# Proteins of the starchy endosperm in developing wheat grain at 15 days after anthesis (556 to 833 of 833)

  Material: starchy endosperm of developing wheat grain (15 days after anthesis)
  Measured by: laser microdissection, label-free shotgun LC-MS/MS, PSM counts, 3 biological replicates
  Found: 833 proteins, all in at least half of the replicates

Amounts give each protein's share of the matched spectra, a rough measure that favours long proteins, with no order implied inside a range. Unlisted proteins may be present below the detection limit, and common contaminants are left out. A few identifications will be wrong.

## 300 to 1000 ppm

| id | protein |
| --- | --- |
| A0A096UK78 | Uncharacterized protein |
| A0A096ULJ8 | Pyruvate kinase |
| A0A096UMR0 | Phospho-2-dehydro-3-deoxyheptonate aldolase |
| A0A1D5RQA0 | Uncharacterized protein |
| A0A1D5RQA5 | Uncharacterized protein |
| A0A1D5RQM3 | Uncharacterized protein |
| A0A1D5RQU8 | DNA helicase |
| A0A1D5RS02 | Uncharacterized protein |
| A0A1D5RT17 | Uncharacterized protein |
| A0A1D5RTA6 | Uncharacterized protein |
| A0A1D5RUI1 | Uncharacterized protein |
| A0A1D5RVJ6 | Uncharacterized protein |
| A0A1D5RXJ2 | Uncharacterized protein |
| A0A1D5RY73 | Malate dehydrogenase |
| A0A1D5S133 | Uncharacterized protein |
| A0A1D5SCD3 | Uncharacterized protein |
| A0A1D5SCE1 | Uncharacterized protein |
| A0A1D5SDE2 | Uncharacterized protein |
| A0A1D5SEK2 | Uncharacterized protein |
| A0A1D5SLH1 | Uncharacterized protein |
| A0A1D5SNJ5 | Uncharacterized protein |
| A0A1D5SR78 | Uncharacterized protein |
| A0A1D5SX19 | Eukaryotic translation initiation factor 3 subunit D |
| A0A1D5SX97 | Uncharacterized protein |
| A0A1D5SY62 | Uncharacterized protein |
| A0A1D5SY63 | Uncharacterized protein |
| A0A1D5SYE1 | Uncharacterized protein |
| A0A1D5SZS1 | Uncharacterized protein |
| A0A1D5T0L5 | Uncharacterized protein |
| A0A1D5TAC3 | Uncharacterized protein |
| A0A1D5TBX4 | D-3-phosphoglycerate dehydrogenase |
| A0A1D5TD62 | Uncharacterized protein |
| A0A1D5TDT0 | Uncharacterized protein |
| A0A1D5TDX0 | Uncharacterized protein |
| A0A1D5TFV2 | Sucrose synthase |
| A0A1D5TFX3 | Uncharacterized protein |
| A0A1D5TIA2 | Uncharacterized protein |
| A0A1D5TLB5 | Pyruvate kinase |
| A0A1D5TLL4 | Uncharacterized protein |
| A0A1D5TMK8 | Xylose isomerase |
| A0A1D5TPL5 | Uncharacterized protein |
| A0A1D5TVP4 | Uncharacterized protein |
| A0A1D5TYS4 | Uncharacterized protein |
| A0A1D5TZ17 | Uncharacterized protein |
| A0A1D5U0J8 | Uncharacterized protein |
| A0A1D5U0Q2 | Uncharacterized protein |
| A0A1D5U3H6 | Uncharacterized protein |
| A0A1D5U6M2 | Uncharacterized protein |
| A0A1D5UAY5 | Uncharacterized protein |
| A0A1D5UDE7 | Uncharacterized protein |
| A0A1D5UER2 | RuvB-like helicase |
| A0A1D5UGQ5 | Uncharacterized protein |
| A0A1D5UH86 | Uncharacterized protein |
| A0A1D5UHB4 | Uncharacterized protein |
| A0A1D5UT81 | Uncharacterized protein |
| A0A1D5UUY5 | Uncharacterized protein |
| A0A1D5UV94 | Uncharacterized protein |
| A0A1D5UYD0 | Uncharacterized protein |
| A0A1D5V0B6 | Uncharacterized protein |
| A0A1D5V0M2 | Uncharacterized protein |
| A0A1D5V5G2 | Uncharacterized protein |
| A0A1D5V5W5 | Uncharacterized protein |
| A0A1D5V7R4 | Phosphotransferase |
| A0A1D5VBQ2 | Uncharacterized protein |
| A0A1D5VCB5 | Uncharacterized protein |
| A0A1D5VFA6 | Uncharacterized protein |
| A0A1D5VGJ8 | Uncharacterized protein |
| A0A1D5VGX8 | Uncharacterized protein |
| A0A1D5VHJ6 | Uncharacterized protein |
| A0A1D5VHW0 | Uncharacterized protein |
| A0A1D5VIF1 | Uncharacterized protein |
| A0A1D5VJV5 | Uncharacterized protein |
| A0A1D5VKD4 | Uncharacterized protein |
| A0A1D5VM29 | Uncharacterized protein |
| A0A1D5VT55 | Uncharacterized protein |
| A0A1D5W052 | Uncharacterized protein |
| A0A1D5W130 | Beta-adaptin-like protein |
| A0A1D5W3N0 | Malate dehydrogenase |
| A0A1D5W5J6 | Uncharacterized protein |
| A0A1D5W5S9 | Uncharacterized protein |
| A0A1D5W7E9 | Phosphotransferase |
| A0A1D5W9D9 | Uncharacterized protein |
| A0A1D5W9K7 | Uncharacterized protein |
| A0A1D5WCD2 | Uncharacterized protein |
| A0A1D5WE86 | Uncharacterized protein |
| A0A1D5WF55 | Uncharacterized protein |
| A0A1D5WFD3 | Uncharacterized protein |
| A0A1D5WMC6 | Phosphotransferase |
| A0A1D5WNG5 | Fructose-bisphosphate aldolase |
| A0A1D5WTN1 | Uncharacterized protein |
| A0A1D5WVJ6 | Uncharacterized protein |
| A0A1D5WWH1 | Uncharacterized protein |
| A0A1D5X277 | Uncharacterized protein |
| A0A1D5X7Z8 | Uncharacterized protein |
| A0A1D5X8S0 | Uncharacterized protein |
| A0A1D5X9J5 | Uncharacterized protein |
| A0A1D5XCS5 | Uncharacterized protein |
| A0A1D5XDT1 | Uncharacterized protein |
| A0A1D5XF07 | Uncharacterized protein |
| A0A1D5XGM1 | Catalase |
| A0A1D5XHB3 | Uncharacterized protein |
| A0A1D5XIB4 | Uncharacterized protein |
| A0A1D5XNK4 | Uncharacterized protein |
| A0A1D5XPR5 | Coatomer subunit alpha |
| A0A1D5XPX3 | Uncharacterized protein |
| A0A1D5XPY3 | Uncharacterized protein |
| A0A1D5XT66 | Uncharacterized protein |
| A0A1D5XUJ1 | 40S ribosomal protein S21 |
| A0A1D5XYK5 | 1,2-dihydroxy-3-keto-5-methylthiopentene dioxygenase |
| A0A1D5Y2H8 | Uncharacterized protein |
| A0A1D5Y2N4 | Uncharacterized protein |
| A0A1D5Y9C1 | Uncharacterized protein |
| A0A1D5YAL8 | Uncharacterized protein |
| A0A1D5YGR1 | Uncharacterized protein |
| A0A1D5YIR0 | Uncharacterized protein |
| A0A1D5YJG1 | Uncharacterized protein |
| A0A1D5YLH5 | Histone H2A |
| A0A1D5YM25 | Purple acid phosphatase |
| A0A1D5YMB8 | Uncharacterized protein |
| A0A1D5YMU2 | Uncharacterized protein |
| A0A1D5YN78 | Serine/threonine-protein phosphatase |
| A0A1D5YV20 | Sulfurtransferase |
| A0A1D5YYC3 | Uncharacterized protein |
| A0A1D5Z5T7 | Uncharacterized protein |
| A0A1D5ZC02 | Uncharacterized protein |
| A0A1D5ZF00 | Uncharacterized protein |
| A0A1D5ZHV2 | Uncharacterized protein |
| A0A1D5ZHZ2 | Uncharacterized protein |
| A0A1D5ZQ33 | Uncharacterized protein |
| A0A1D5ZQF2 | Citrate synthase |
| A0A1D5ZQW2 | Uncharacterized protein |
| A0A1D5ZTV0 | Uncharacterized protein |
| A0A1D5ZYV1 | Uncharacterized protein |
| A0A1D5ZZJ8 | Uncharacterized protein |
| A0A1D6A242 | Protoporphyrinogen oxidase |
| A0A1D6A830 | Uncharacterized protein |
| A0A1D6A8D7 | Uncharacterized protein |
| A0A1D6A933 | Uncharacterized protein |
| A0A1D6AA13 | Uncharacterized protein |
| A0A1D6AAQ2 | Elongation factor Tu |
| A0A1D6AB60 | Uncharacterized protein |
| A0A1D6AD64 | Uncharacterized protein |
| A0A1D6AG49 | Uncharacterized protein |
| A0A1D6AHV5 | Terpene cyclase/mutase family member |
| A0A1D6AJ99 | Uncharacterized protein |
| A0A1D6AJJ0 | Uncharacterized protein |
| A0A1D6AQG9 | Uncharacterized protein |
| A0A1D6AS22 | Uncharacterized protein |
| A0A1D6AS38 | Uncharacterized protein |
| A0A1D6AU93 | Uncharacterized protein |
| A0A1D6AX61 | Peroxidase |
| A0A1D6B0P6 | Uncharacterized protein |
| A0A1D6B131 | Uncharacterized protein |
| A0A1D6B7D9 | Uncharacterized protein |
| A0A1D6B7I6 | Uncharacterized protein |
| A0A1D6B9S3 | Acetyl-coenzyme A synthetase |
| A0A1D6BC44 | Coatomer subunit beta' |
| A0A1D6BD27 | Uncharacterized protein |
| A0A1D6BE72 | Uncharacterized protein |
| A0A1D6BFQ2 | Uncharacterized protein |
| A0A1D6BJ78 | Uncharacterized protein |
| A0A1D6BJE7 | Uncharacterized protein |
| A0A1D6BLJ0 | Uncharacterized protein |
| A0A1D6BPM3 | Nicalin |
| A0A1D6BPU0 | Uncharacterized protein |
| A0A1D6BQA3 | Uncharacterized protein |
| A0A1D6BS59 | Uncharacterized protein |
| A0A1D6BST6 | Uncharacterized protein |
| A0A1D6BTB4 | Uncharacterized protein |
| A0A1D6BTS5 | Uncharacterized protein |
| A0A1D6BTZ7 | Glycosyltransferase |
| A0A1D6BVA5 | Uncharacterized protein |
| A0A1D6BW43 | Uncharacterized protein |
| A0A1D6BYN3 | Uncharacterized protein |
| A0A1D6C0M7 | Hexosyltransferase |
| A0A1D6C4L4 | Uncharacterized protein |
| A0A1D6CH72 | Uncharacterized protein |
| A0A1D6CH98 | Uncharacterized protein |
| A0A1D6CHP4 | Uncharacterized protein |
| A0A1D6CIZ7 | 3-oxoacyl-[acyl-carrier-protein] synthase |
| A0A1D6CJF6 | Acyl-coenzyme A oxidase |
| A0A1D6CLB0 | Uncharacterized protein |
| A0A1D6CR96 | Uncharacterized protein |
| A0A1D6CRL9 | Uncharacterized protein |
| A0A1D6CWM4 | Uncharacterized protein |
| A0A1D6D2A0 | Uncharacterized protein |
| A0A1D6D332 | Uncharacterized protein |
| A0A1D6D350 | Uncharacterized protein |
| A0A1D6D6A1 | Uncharacterized protein |
| A0A1D6D6X1 | Uncharacterized protein |
| A0A1D6D8C7 | Uncharacterized protein |
| A0A1D6DBB9 | Uncharacterized protein |
| A0A1D6DCB4 | Uncharacterized protein |
| A0A1D6DCS1 | Uncharacterized protein |
| A0A1D6DDV5 | Beta-galactosidase |
| A0A1D6DGU9 | Uncharacterized protein |
| A0A1D6DKE3 | Uncharacterized protein |
| A0A1D6DLP5 | Uncharacterized protein |
| A0A1D6DM64 | Uncharacterized protein |
| A0A1D6RD30 | Uncharacterized protein |
| A0A1D6RJH6 | Plasma membrane ATPase |
| A0A1D6RN27 | Uncharacterized protein |
| A0A1D6RVM7 | Uncharacterized protein |
| A0A1D6RW71 | Uncharacterized protein |
| A0A1D6RYL4 | Uncharacterized protein |
| A0A1D6RZI6 | Uncharacterized protein |
| A0A1D6RZP0 | Uncharacterized protein |
| A0A1D6RZZ1 | Uncharacterized protein |
| A0A1D6S124 | Uncharacterized protein |
| A0A1D6S1X0 | Uncharacterized protein |
| A0A1D6S2X2 | Uncharacterized protein |
| A0A1D6S3B0 | Eukaryotic translation initiation factor 3 subunit E |
| A0A1D6S420 | Prefoldin subunit 3 |
| A0A1D6S5S4 | Uncharacterized protein |
| A0A1D6S9K0 | Uncharacterized protein |
| A0A1D6S9P2 | Annexin |
| A0A1D6SAS4 | Uncharacterized protein |
| A0A1D6SB15 | Uncharacterized protein |
| A0A1D6SDU0 | Uncharacterized protein |
| A0A1D6SEK3 | Uncharacterized protein |
| A0A1D6SEP5 | Uncharacterized protein |
| CBP2 | Serine carboxypeptidase 2 |
| Clo2 | Caleosin |
| GA20ox-D3 | GA20ox-D3 protein |
| LOC123039953 | Uncharacterized protein |
| LOC123051581 | Uncharacterized protein |
| LOC123097498 | 40S ribosomal protein S21 |
| LOC123149003 | T-complex protein 1 subunit alpha |
| LOC123180528 | 40S ribosomal protein S4 |
| P0CZ05 | Avenin-like b2 |
| P16159 | Alpha-amylase/trypsin inhibitor CM16 |
| Q9ST57 | Serpin-Z2A |
| TRAES_3BF013700070CFD_c1 | Uncharacterized protein |
| TRAES_3BF021600070CFD_c1 | Uncharacterized protein |
| TRAES_3BF024200050CFD_c1 | Carboxypeptidase |
| TRAES_3BF064800100CFD_c1 | Histone H2A |
| TRAES_3BF069400020CFD_c1 | Uncharacterized protein |
| W4ZLK0 | Uncharacterized protein |
| W4ZZP4 | Uncharacterized protein |
| W5A959 | Uncharacterized protein |
| W5ALT8 | Uncharacterized protein |
| W5BPN7 | Uncharacterized protein |
| W5C8M0 | Uncharacterized protein |
| W5DIU6 | Uncharacterized protein |
| W5DU51 | Uncharacterized protein |
| W5DWT9 | Uncharacterized protein |
| W5DWX4 | Uncharacterized protein |
| W5DZA0 | Uncharacterized protein |
| W5ENI9 | Uncharacterized protein |
| W5EPT4 | Uncharacterized protein |
| W5FGC3 | Uncharacterized protein |
| W5FJ36 | Uncharacterized protein |
| W5FSB3 | Uncharacterized protein |
| W5FSY8 | Homoserine dehydrogenase |
| W5FU06 | Uncharacterized protein |
| W5GC44 | Uncharacterized protein |
| W5GDZ8 | 4-hydroxyphenylpyruvate dioxygenase |
| W5H0U1 | Uncharacterized protein |
| W5HW06 | Uncharacterized protein |

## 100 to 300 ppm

| gene or accession | name |
| --- | --- |
| A0A096UR28 | Uncharacterized protein |
| A0A1D5SY09 | Uncharacterized protein |
| A0A1D5U8Z9 | Uncharacterized protein |
| A0A1D5UQS0 | Peroxidase |
| A0A1D5VIQ7 | Uncharacterized protein |
| A0A1D5VZJ0 | Uncharacterized protein |
| A0A1D5WS21 | Uncharacterized protein |
| A0A1D5XAK3 | Uncharacterized protein |
| A0A1D5Y4G1 | Uncharacterized protein |
| A0A1D5YEH2 | Uncharacterized protein |
| A0A1D5ZA67 | Uncharacterized protein |
| A0A1D6BP15 | Uncharacterized protein |
| A0A1D6C1F0 | Uncharacterized protein |
| A0A1D6CII9 | Uncharacterized protein |
| A0A1D6SBS1 | Uncharacterized protein |
| P12782 | Phosphoglycerate kinase, chloroplastic |
| W5DNX6 | Uncharacterized protein |
| W5ELV8 | Uncharacterized protein |
| W5F1H1 | Uncharacterized protein |